== RpS27A, Ubiquitin-ribosomal protein eS31 fusion protein, Drosophila melanogaster ==

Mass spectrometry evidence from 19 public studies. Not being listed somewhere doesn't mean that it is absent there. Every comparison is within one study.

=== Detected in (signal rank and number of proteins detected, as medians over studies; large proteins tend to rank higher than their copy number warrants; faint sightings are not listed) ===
• embryo	no. 8 of 1600 (1 study)
• testis	no. 45 of 5700 (1 study)
• whole body	no. 45 of 4900 (2 studies, 27 to 63)
• head	no. 110 of 5300 (3 studies, 96 to 270)
• midgut	no. 78 of 1400 (2 studies, 74 to 81)
• larva	no. 260 of 5100 (2 studies, 160 to 370)
• prepupa	no. 370 of 6900 (1 study)
• male accessory gland	no. 260 of 1500 (1 study)
• preblastoderm embryo extract	no. 340 of 2500 (1 study)
• trachea	no. 190 of 700 (1 study)
• female reproductive tract	no. 630 of 1700 (1 study)

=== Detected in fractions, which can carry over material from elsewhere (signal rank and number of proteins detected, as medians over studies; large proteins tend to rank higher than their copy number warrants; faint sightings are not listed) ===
• embryo, nucleus	no. 65 of 3600 (1 study)
• S2 cells, lipid droplets	no. 200 of 4100 (1 study)
• brain, mitochondria	no. 150 of 2000 (1 study)
• Kc167 cells, nucleus	no. 350 of 3600 (1 study)

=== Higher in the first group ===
• whole third instar Drosophila melanogaster larvae | heterozygous atg2 mutation vs mtDNA mutator alone | 2.1× (n=4)
• whole third instar Drosophila melanogaster larvae | heterozygous dilp1 mutation vs mtDNA mutator alone | 1.6× (n=4)

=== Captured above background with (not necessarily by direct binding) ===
• NeutrAvidin pull-downs of biotinylated proteins from fat body of Drosophila melanogaster larvae 0 h after wing imaginal disc ablation | Golgi Mgat2-TurboID vs cytosolic V5-TurboID labeling | 2.6× (n=3)
• NeutrAvidin pull-downs of biotinylated proteins from fat body of Drosophila melanogaster larvae 0 h after wing imaginal disc ablation | ER BirA*G3-ER vs cytosolic V5-TurboID labeling | 2.2× (n=3)
• nucleic acid affinity pull-downs from lysates of Drosophila melanogaster S2 cells | poly(A:U) vs poly(U) | 3.1× (n=3)
• streptavidin pull-downs of biotinylated proteins from Drosophila S2 cells | dSTING-MiniTurbo pull-down vs EGFP control | 3.5× (n=6)